# Tshr, Thyrotropin receptor, Mus musculus [P47750]

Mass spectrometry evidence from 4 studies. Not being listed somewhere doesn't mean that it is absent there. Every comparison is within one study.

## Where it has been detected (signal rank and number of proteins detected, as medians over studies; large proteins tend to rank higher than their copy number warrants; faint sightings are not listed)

- nucleus pulposus — #2300 of 4300 (1 study)
- adipose tissue — #3400 of 6500 (1 study)
- gonadal white adipocytes — #4500 of 7600 (1 study)
- subcutaneous adipose tissue — #5400 of 8700 (1 study)
- visceral adipose tissue — #5700 of 8700 (1 study)

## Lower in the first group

- medium conditioned for 24 h by gonadal white adipose tissue adipocytes from high-fat-diet-fed mice | medium from Atg7 knockout adipocytes vs medium from wild type adipocytes, both on high-fat diet | 3.9x (n=4)